## Dag1 Dystroglycan 1 in Rattus norvegicus [F1M8K0]

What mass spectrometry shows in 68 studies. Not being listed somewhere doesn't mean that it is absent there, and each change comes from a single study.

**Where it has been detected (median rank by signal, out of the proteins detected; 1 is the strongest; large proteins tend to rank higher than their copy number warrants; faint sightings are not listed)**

• cerebrospinal fluid: #110 of 480 (1 study)
• left atrium: #480 of 5600 (1 study)
• right atrium: #500 of 5700 (1 study)
• left ventricle: #500 of 5400 (1 study)
• trigeminal ganglion: #540 of 4800 (1 study)
• right ventricle: #580 of 5300 (1 study)
• urine: #360 of 1900 (1 study)
• heart: #580 of 3200 (10 studies, middle half 550 to 680)
• heart left ventricle: #600 of 3300 (4 studies, 510 to 760)
• neurointermediate lobe of pituitary: #960 of 7400 (2 studies, 930 to 1000)
• submandibular gland: #790 of 4700 (1 study)
• glomerulus: #1000 of 6200 (1 study)
• skeletal muscle: #810 of 3400 (1 study)
• atrial cardiomyocytes: #950 of 4400 (1 study)
• bone marrow mesenchymal stromal cells: #1300 of 7300 (1 study)
• kidney: #1200 of 6200 (4 studies, 1200 to 1900)
• cardiac fibroblasts: #830 of 2800 (1 study)
• bronchoalveolar lavage fluid: #560 of 1100 (1 study)
• lung: #1600 of 7600 (2 studies, 570 to 2600)
• spinal cord: #1500 of 6700 (2 studies, 1200 to 1700)
• cochlea: #840 of 2000 (1 study)
• Sertoli cells: #1200 of 4400 (1 study)
• brain: #1500 of 6100 (2 studies, 1500 to 1600)
• frontal cortex: #1600 of 5800 (2 studies, 940 to 2200)
• cardiomyocyte-neuron co-culture: #1100 of 2500 (1 study)
• R28 cells: #1400 of 4200 (1 study)
• primitive heart tube: #1900 of 7100 (1 study)
• nucleus accumbens: #1800 of 5900 (2 studies, 1600 to 2000)
• NR8383 cells: #1800 of 6000 (1 study)
• cardiomyocytes: #1500 of 4000 (3 studies, 1400 to 1500)
• visual cortex: #1200 of 1900 (1 study)
• hippocampus: #1800 of 4800 (7 studies, 1500 to 2300)
• neocortex: #1600 of 3300 (1 study)
• cortical neurons: #2000 of 4700 (1 study)
• kidney tubules: #2400 of 5900 (1 study)
• testis: #2300 of 5600 (1 study)
• medial amygdala: #2200 of 4500 (1 study)
• heart primordium: #2800 of 7200 (1 study)
• astrocytes: #2100 of 3700 (1 study)
• PC12 cells: #2200 of 3900 (1 study)
• oligodendrocyte precursor cells: #2100 of 3400 (1 study)
• INS-1E cells: #3800 of 10000 (1 study)
• cultured neuronal cells: #3200 of 6300 (1 study)
• liver: #2700 of 4300 (4 studies, 2100 to 4100)
• thymus: #2600 of 3800 (1 study)
• medial prefrontal cortex: #2900 of 4500 (1 study)
• cerebellar white matter: #3300 of 4900 (1 study)
• cerebellum molecular layer: #3600 of 5100 (1 study)

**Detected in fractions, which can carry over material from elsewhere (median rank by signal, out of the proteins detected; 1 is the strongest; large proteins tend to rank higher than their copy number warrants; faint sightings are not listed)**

• L6 myoblasts, membranes: #170 of 6200 (1 study)
• cultured neuronal cells, culture medium: #140 of 2900 (1 study)
• neonatal ventricular myocytes, culture medium: #140 of 620 (1 study)
• hippocampus, synaptoneurosomes: #810 of 3800 (1 study)
• INS-1E cells, nucleus: #1900 of 9300 (1 study)
• frontal cortex, synaptosomes: #1800 of 6700 (1 study)
• INS-1E cells, membranes: #2700 of 9300 (1 study)

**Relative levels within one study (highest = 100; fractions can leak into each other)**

• lung 100, skeletal muscle 73, kidney 49, testis 17
• fractions of INS-1E cells: nucleus 100, membranes 48, whole 31, cytoplasm 6

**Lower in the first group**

• membrane-enriched fraction of rat L6 myoblast cell line differentiated into myotubes; 7-day myotubes vs undifferentiated myoblasts: 1.4× (n=3)

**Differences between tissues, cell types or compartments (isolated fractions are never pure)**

• Rattus norvegicus brain; synaptic vesicle fraction vs synaptosome fraction: 2.3× lower (n=3)
• Rattus norvegicus; cardiac fibroblasts vs cardiomyocytes: 2.7× higher (n=3)
• femoral bone tissue of rats; defect callus with scaffold vs contralateral bone, diabetic rats, 21 days: 2.6× higher (n=4)
• Rattus norvegicus INS-1E cells; cytoplasm vs total lysate: 7.7× lower (n=3)
• Rattus norvegicus INS-1E cells; nucleus vs total lysate: 3× higher (n=3)
• Rattus norvegicus; tubules vs glomeruli, after ex vivo perifusion: 4× lower (n=3)
• Rattus norvegicus; lung vs kidney: 1.9× higher (n=4)
• Rattus norvegicus; leg muscle vs kidney: 1.5× higher (n=4)
• Rattus norvegicus; testis vs kidney: 2.8× lower (n=4)